**Mus musculus Gpr179 (G-protein coupled receptor 179) [E9PY61]**

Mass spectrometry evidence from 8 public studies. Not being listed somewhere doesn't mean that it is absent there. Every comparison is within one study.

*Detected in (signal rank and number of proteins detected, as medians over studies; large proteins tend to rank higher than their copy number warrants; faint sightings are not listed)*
- kidney glomerulus: #810 of 8800 (1 study)
- sperm: #1400 of 2700 (1 study)
- retina: #2000 of 5400 (4 studies, 680 to 3200)
- cortical neurons: #4700 of 8600 (1 study)

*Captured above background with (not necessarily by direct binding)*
- streptavidin pull-downs of APEX2-biotinylated proteins from the substantia nigra pars compacta of adult mice with Anxa1-Cre-targeted dopamine neurons | Anxa1-Cre APEX2 pull-down vs Cre-negative control, Lrrk2 G2019S vehicle | quantified only in G2019S vehicle (n=3)